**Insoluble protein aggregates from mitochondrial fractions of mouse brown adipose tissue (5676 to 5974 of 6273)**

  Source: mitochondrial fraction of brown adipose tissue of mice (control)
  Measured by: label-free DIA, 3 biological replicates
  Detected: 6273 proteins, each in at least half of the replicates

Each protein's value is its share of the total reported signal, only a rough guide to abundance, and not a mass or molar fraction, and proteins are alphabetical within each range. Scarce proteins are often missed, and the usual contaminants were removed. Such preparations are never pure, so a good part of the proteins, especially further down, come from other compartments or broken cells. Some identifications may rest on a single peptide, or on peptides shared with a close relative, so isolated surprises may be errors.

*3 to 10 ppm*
2200002D01Rik [Q9D809]; Abat [P61922]: known location: mitochondrion; Acot4 [Q8BWN8]: known location: peroxisome; Actl6a [Q9Z2N8]: known location: nucleus; Adam9 [Q61072]: known location: cell membrane; Adck2 [Q6NSR3]: known location: mitochondrion and membrane; Adcy4 [Q91WF3]: known location: cell membrane and cytoplasm; Adprs [Q8CG72]: known location: nucleus and cytoplasm; Adsl [P54822]; Agap3 [Q8VHH5]: known location: cytoplasm; Agtpbp1 [Q641K1]: known location: cytoplasm and cytosol; Aida [Q8C4Q6]; Akr1b8 [P45377]: known location: cytoplasm; Akr1e2 [Q9DCT1]: known location: cytoplasm; Akt1 [P31750]: known location: cytoplasm and nucleus; Alg14 [Q9D081]: known location: endoplasmic reticulum; Amdhd2 [Q8JZV7]; Ankh [Q9JHZ2]: known location: cell membrane; Ap3s2 [Q8BSZ2]: known location: Golgi and cytoplasmic vesicle membrane; Apbb2 [Q9DBR4]: known location: endoplasmic reticulum and Golgi; Arf2 [Q8BSL7]: known location: Golgi; Arhgap4 [B1AUX5]; Arhgef10 [Q8C033]; Armc6 [Q8BNU0]; Armcx3 [Q8BHS6]: known location: mitochondrion and cytoplasm.
Arrb1 [Q8BWG8]: known location: cytoplasm and nucleus; Arrdc1 [Q99KN1]: known location: cell membrane; Arvcf [P98203]: known location: cell junction and adherens junction; Atp13a3 [Q5XF89]: known location: recycling endosome membrane and early endosome membrane; Avl9 [Q80U56]: known location: recycling endosome and membrane; B3galt2 [O54905]: known location: Golgi; B3glct [Q8BHT6]: known location: endoplasmic reticulum; Bcl2 [P10417]: known location: mitochondrion and nucleus; Bid [P70444]: known location: cytoplasm and mitochondrion; Bloc1s6 [Q9R0C0]: known location: cytoplasm and membrane; Btk [P35991]: known location: cytoplasm and cell membrane; C1qa [P98086]: known location: secreted and cell surface; Card9 [A2AIV8]: known location: cytoplasm; Casp1 [P29452]: known location: cytoplasm and cell membrane; Casp9 [Q8C3Q9]; Ccdc50 [Q810U5]: known location: cytoplasm; Ccs [Q9WU84]: known location: cytoplasm; Cd302 [Q9DCG2]: known location: membrane and cell projection; Cdc73 [Q8JZM7]: known location: nucleus; Cdk13 [Q69ZA1]: known location: nucleus; Cdk6 [Q64261]: known location: cytoplasm and nucleus; Cdv3 [Q4VAA2]: known location: cytoplasm; Ceacam2 [Q925P2]: known location: cell membrane; Cebpa [P53566]: known location: nucleus and nucleolus; Cib1 [Q9Z0F4]: known location: membrane and cell membrane.
Cln3 [Q61124]: known location: lysosome and late endosome; Cln8 [Q9QUK3]: known location: endoplasmic reticulum; Cnep1r1 [Q3UJ81]: known location: nucleus and cytoplasm; Cnpy3 [Q9DAU1]: known location: endoplasmic reticulum; Creld2 [Q9CYA0]: known location: endoplasmic reticulum; Crk [Q64010]: known location: cytoplasm and cell membrane; Crlf2 [Q8CII9]: known location: cell membrane and secreted; Ctsa [P16675]: known location: lysosome; Ctsc [P97821]: known location: lysosome; Ctsg [P28293]: known location: cell membrane and cytoplasmic granule; Cul4b [A2A432]: known location: cytoplasm and nucleus; Dcp1b [Q3U564]: known location: cytoplasm and nucleus; Dcps [Q9DAR7]: known location: cytoplasm and nucleus; Dcun1d2 [Q8BZJ7]: known location: cytoplasm and nucleus; Dcun1d5 [Q9CXV9]: known location: nucleus and cytoplasm; Dlgap4 [B1AZP2]: known location: membrane; Dmpk [P54265]: known location: sarcoplasmic reticulum membrane and cell membrane; Dnm3 [Q8BZ98]: known location: cytoplasm and cytoskeleton; Efna5 [O08543]: known location: cell membrane and membrane; Ell [O08856]: known location: nucleus and cajal body; Eml4 [Q3UMY5]: known location: cytoplasm and cytoskeleton; Eno2 [P17183]: known location: cytoplasm and cell membrane; Enoph1 [Q8BGB7]: known location: cytoplasm and nucleus; Entpd6 [Q3U0P5]: known location: Golgi and secreted; Esrp1 [Z4YJI3].
F12 [Q80YC5]: known location: secreted; Fas [P25446]: known location: cell membrane and membrane raft; Fbln2 [P37889]: known location: secreted and extracellular space; Fbxl8 [Q8CIG9]; Fndc3b [Q6NWW9]: known location: membrane; Fyb1 [O35601]: known location: cytoplasm and nucleus; G0s2 [Q61585]: known location: mitochondrion; Gab1 [Q9QYY0]; Gabarap [Q9DCD6]: known location: cytoplasmic vesicle and autophagosome membrane; Gatad2b [Q8VHR5]: known location: nucleus and chromosome; Gch1 [Q05915]: known location: cytoplasm and nucleus; Gdpd1 [Q9CRY7]: known location: cytoplasm and membrane; Gltp [Q9JL62]: known location: cytoplasm; Glyctk [A0A0R4J1H2]; Glyr1 [D3YYT1]; Gne [Q91WG8]: known location: cytoplasm and cytosol; Gnptab [Q69ZN6]: known location: Golgi; Gpnmb [Q99P91]: known location: cell membrane and melanosome membrane; Gtf2e2 [Q9D902]: known location: nucleus; Gtpbp10 [Q8K013]: known location: nucleus and nucleolus; H1-1 [P43275]: known location: nucleus and chromosome; H2-DMb1 [Q31094]; Hcls1 [P49710]: known location: mitochondrion; Heph [Q9Z0Z4]: known location: basolateral cell membrane; Herc2 [Q4U2R1]: known location: cytoplasm and cytoskeleton.
Herpud2 [Q9JJC9]: known location: membrane; Hsd3b7 [Q9EQC1]: known location: endoplasmic reticulum; Hyal1 [Q91ZJ9]: known location: secreted and lysosome; Idnk [Q8R0J8]; Ifi202 [Q9R002]: known location: cytoplasm and nucleus; Ifit1 [Q64282]: known location: cytoplasm; Ifit3 [Q64345]: known location: cytoplasm and mitochondrion; Ighd [A0A0A6YW14]; Ighv1-47 [A0A075B5V8]; Ighv1-7 [A0A075B5T7]; Impact [O55091]: known location: cytoplasm; Impdh1 [P50096]: known location: cytoplasm and nucleus; Impdh2 [P24547]: known location: cytoplasm and nucleus; Inpp1 [P49442]; Ints11 [Q9CWS4]: known location: nucleus and cytoplasm; IntS13 [Q8QZV7]: known location: nucleus and cytoplasm; Ints3 [Q7TPD0]: known location: nucleus and cytoplasm; Ip6k1 [Q6PD10]: known location: cytoplasm and nucleus; Ireb2 [Q811J3]: known location: cytoplasm; Isg20 [Q9JL16]: known location: nucleus and nucleolus; Itgal [P24063]: known location: cell membrane; Itih2 [Q61703]: known location: secreted; Itpr3 [P70227]: known location: endoplasmic reticulum and cytoplasmic vesicle; Kcmf1 [Q80UY2]: known location: cytoplasm and late endosome; Kifbp [Q6ZPU9]: known location: cytoplasm and cytoskeleton.
Klhl5 [E9Q1L2]; Kpna1 [Q60960]: known location: cytoplasm and nucleus; Kyat1 [Q8BTY1]: known location: cytoplasm and cytosol; Larp1b [A0A0A6YWC2]; Lilrb4a [Q64281]: known location: cell membrane; Lrrk2 [Q5S006]: known location: cytoplasmic vesicle and perikaryon; Lsm8 [Q6ZWM4]: known location: nucleus; Ltbp3 [Q61810]: known location: secreted and extracellular space; Ltbp4 [Q8K4G1]: known location: secreted and extracellular space; Ltf [P08071]: known location: secreted and cytoplasmic granule; Ltn1 [Q6A009]: known location: cytoplasm and cytosol; Ly6g2 [A0A087WQT1]; Lyrm9 [Q3UN90]; Man1a2 [P39098]: known location: Golgi; Manea [Q6NXH2]: known location: Golgi; Mcoln1 [Q99J21]: known location: late endosome membrane and lysosome; Med1 [Q925J9]: known location: nucleus; Mmtag2 [Q99LX5]; Mocs2 [Q9Z223]: known location: cytoplasm and cytosol; Moxd1 [Q9CXI3]: known location: endoplasmic reticulum; Mpzl3 [Q3V3F6]: known location: membrane; Mtap [Q9CQ65]: known location: cytoplasm and nucleus; Mtmr12 [Q80TA6]: known location: cytoplasm and sarcoplasmic reticulum; Mtr [A6H5Y3]: known location: cytoplasm; Mtrf1 [Q8K126]: known location: mitochondrion.
Mup8 [A2AKN8]; Mxra7 [Q9CZH7]: known location: membrane; Myh8 [P13542]: known location: cytoplasm and myofibril; Myl6b [Q8CI43]; Ncf4 [P97369]: known location: cytoplasm and cytosol; Nelfb [Q8C4Y3]: known location: nucleus; Nelfe [P19426]: known location: nucleus and chromosome; Nfatc2 [Q60591]: known location: cytoplasm and nucleus; Nhlrc2 [Q8BZW8]: known location: cytoplasm and cytosol; Nhsl3 [A2A7S8]; Nova2 [A0A1W2P872]: known location: nucleus; Npm3 [Q9CPP0]: known location: nucleus and nucleolus; Nrbp1 [Q99J45]: known location: cytoplasm and cell cortex; Nt5c2 [Q3V1L4]: known location: cytoplasm and cytosol; Nub1 [P54729]: known location: nucleus; Nudcd1 [Q6PIP5]: known location: cytoplasm and nucleus; Nup188 [Q6ZQH8]: known location: nucleus and nuclear pore complex; Nup37 [Q9CWU9]: known location: chromosome and centromere; Nutf2 [P61971]: known location: cytoplasm and cytosol; Olfr773 [F6VS78]; Ophn1 [Q99J31]: known location: postsynapse and presynapse; Ovca2 [Q9D7E3]; Ig heavy chain V region MOPC 47A (P01786); P3h4 [Q8K2B0]: known location: endoplasmic reticulum; Papss1 [Q60967].
Papss2 [O88428]; Pcif1 [P59114]: known location: nucleus; Pdlim4 [P70271]: known location: cytoplasm and cytoskeleton; Pds5b [Q4VA53]: known location: nucleus; Pfn2 [Q9JJV2]: known location: cytoplasm and cytoskeleton; Pgap1 [Q3UUQ7]: known location: endoplasmic reticulum; Phactr4 [Q501J7]: known location: cytoplasm and cell projection; Phf3 [B2RQG2]; Pigq [Q9QYT7]: known location: membrane; Pik3cb [Q8BTI9]: known location: cytoplasm and nucleus; Pip4k2c [Q91XU3]: known location: endoplasmic reticulum and cytoplasm; Pla1a [Q8VI78]: known location: secreted; Pla2g15 [Q8VEB4]: known location: secreted and lysosome; Plcl2 [Q8K394]: known location: cytoplasm; Plxna4 [Q80UG2]: known location: cell membrane; Poglut1 [Q8BYB9]: known location: endoplasmic reticulum; Pomk [Q3TUA9]: known location: endoplasmic reticulum; Ppil1 [Q9D0W5]: known location: nucleus; Ppip5k1 [A2ARP1]: known location: cytoplasm and cytosol; Ppp2r3a [B2RXC8]; Ppp6r2 [Q8R3Q2]: known location: cytoplasm; Prex1 [Q69ZK0]: known location: cytoplasm and cytosol; Prph [P15331]: known location: cytoplasm and cytoskeleton; Prrc2b [F8WHT3]; Prune2 [Q52KR3]: known location: cytoplasm.
Psat1 [Q99K85]; Psmd13 [Q9WVJ2]; Psme4 [Q5SSW2]: known location: cytoplasm and cytosol; Psmg1 [Q9JK23]: known location: cytoplasm and endoplasmic reticulum; Ptger3 [P30557]: known location: cell membrane; Ptgs1 [P22437]: known location: microsome membrane and endoplasmic reticulum; Ptprr [Q62132]: known location: cell membrane and cytoplasm; Ptprs [B0V2N1]: known location: cell membrane and cell projection; Ptrh1 [Q8BW00]; UPF0729 protein C18orf32 homolog (Q91WE4): known location: endoplasmic reticulum and lipid droplet; Qsox1 [Q8BND5]: known location: Golgi and secreted; Rab27b [Q99P58]: known location: membrane and late endosome; Rab31 [Q921E2]: known location: early endosome and Golgi; Rab4a [P56371]: known location: membrane and cytoplasm; Rad50 [P70388]: known location: nucleus and chromosome; Rasa4 [Q6PFQ7]: known location: cytoplasm and cytosol; Reep3 [Q99KK1]: known location: endoplasmic reticulum; Rela [Q04207]: known location: nucleus and cytoplasm; Rhbdf1 [Q6PIX5]: known location: endoplasmic reticulum and Golgi; Rictor [Q6QI06]: known location: cell membrane and endoplasmic reticulum; Robo4 [Q8C310]; Rpap1 [Q80TE0]: known location: nucleus; Rpia [P47968]; Rprd1b [Q9CSU0]: known location: nucleus; Rtn2 [O70622]: known location: endoplasmic reticulum and sarcoplasmic reticulum membrane.
S100a14 [Q9D2Q8]: known location: cytoplasm; S100a6 [P14069]: known location: nucleus and cytoplasm; S100b [P50114]: known location: cytoplasm and nucleus; Scara3 [Q8C850]: known location: endoplasmic reticulum and Golgi; Scarf1 [Q5ND28]: known location: membrane; Scrn3 [Q3TMH2]; Scyl3 [Q9DBQ7]: known location: cytoplasm and Golgi; Sdr9c7 [Q8K3P0]: known location: cytoplasm; Sema7a [Q9QUR8]: known location: cell membrane; Serpinb9 [O08797]; Serpind1 [P49182]; Sgms1 [Q8VCQ6]: known location: Golgi; Sigmar1 [O55242]: known location: nucleus and cytoplasmic vesicle; Slc18b1 [D3Z5L6]: known location: cytoplasmic vesicle and secretory vesicle membrane; Slc26a2 [Q62273]: known location: cell membrane and apical cell membrane; Slc36a1 [Q8K4D3]: known location: cell membrane and apical cell membrane; Slc44a2 [Q8BY89]: known location: cell membrane and mitochondrion; Slc8b1 [Q925Q3]: known location: mitochondrion and cell membrane; Smarcad1 [Q04692]: known location: nucleus and chromosome; Smtnl2 [Q8CI12]; Smyd1 [P97443]: known location: cytoplasm and nucleus; Snip1 [Q8BIZ6]: known location: nucleus; Sp2 [Q9D2H6]: known location: nucleus; Sptlc2 [P97363]: known location: endoplasmic reticulum; Srd5a3 [Q9WUP4]: known location: endoplasmic reticulum.
Srek1 [Q8BZX4]: known location: nucleus; Srxn1 [Q9D975]: known location: cytoplasm; Stard3 [Q61542]: known location: late endosome membrane; Stau2 [Q8CJ67]: known location: cytoplasm and nucleus; Sumf1 [Q8R0F3]: known location: endoplasmic reticulum; Syk [P48025]: known location: cell membrane and cytoplasm; Synpo [Q8CC35]: known location: cytoplasm and cytoskeleton; Tbc1d1 [Q60949]: known location: nucleus; Tbc1d8b [A3KGB4]: known location: cytoplasm and cytosol; Tbcb [Q9D1E6]: known location: cytoplasm and cytoskeleton; Tcap [O70548]: known location: cytoplasm and myofibril; Tcof1 [O08784]: known location: nucleus and nucleolus; Tfe3 [Q64092]: known location: cytoplasm and cytosol; Tigar [Q8BZA9]: known location: cytoplasm and nucleus; Tirap [H3BKL1]; Tmco3 [Q8BH01]: known location: membrane; Tmem260 [Q8BMD6]: known location: endoplasmic reticulum; Tmem41b [Q8K1A5]: known location: endoplasmic reticulum and endomembrane system; Tmem45b [Q8VCZ2]: known location: endosome membrane and lysosome; Tor3a [Q9ER38]: known location: cytoplasm and endoplasmic reticulum; Tpgs1 [Q99MS8]: known location: cytoplasm and cytoskeleton; Tpst1 [O70281]: known location: Golgi; Traf2 [P39429]: known location: cytoplasm; Traf3 [Q60803]: known location: cytoplasm and endosome; Trim65 [Q8BFW4]: known location: cytoplasm.
Trio [Q0KL02]: known location: cytoplasm and cell projection; Trip6 [Q9Z1Y4]: known location: cytoplasm and cytoskeleton; Trmt5 [Q9D0C4]: known location: mitochondrion and nucleus; Tsc1 [Q9EP53]: known location: lysosome and cytoplasm; Tsnax [Q9QZE7]: known location: cytoplasm and perinuclear region; Tusc2 [Q9WVF8]; Txlng [Q8BHN1]: known location: nucleus and cytoplasm; Txndc11 [Q8K2W3]: known location: endoplasmic reticulum; Txnl1 [Q8CDN6]: known location: cytoplasm and nucleus; Txnl4a [P83877]: known location: nucleus; Tyw3 [Q8BSA9]; Ube2z [Q3UE37]: known location: cytoplasm and nucleus; Ubqln2 [Q9QZM0]: known location: cytoplasm and nucleus; Uimc1 [Q5U5Q9]: known location: nucleus; Urod [P70697]: known location: cytoplasm and cytosol; Usp15 [Q8R5H1]: known location: cytoplasm and nucleus; Vamp4 [O70480]: known location: Golgi; Vezt [Q3ZK22]: known location: cell membrane and cell projection; Wdr44 [Q6NVE8]: known location: cytoplasm and cytosol; Wdr47 [Q8CGF6]: known location: cytoplasm and cytoskeleton; Xpo6 [Q924Z6]: known location: nucleus and cytoplasm; Yrdc [Q3U5F4]: known location: cytoplasm and mitochondrion; Zc3hc1 [Q80YV2]: known location: nucleus; Zyg11b [Q3UFS0].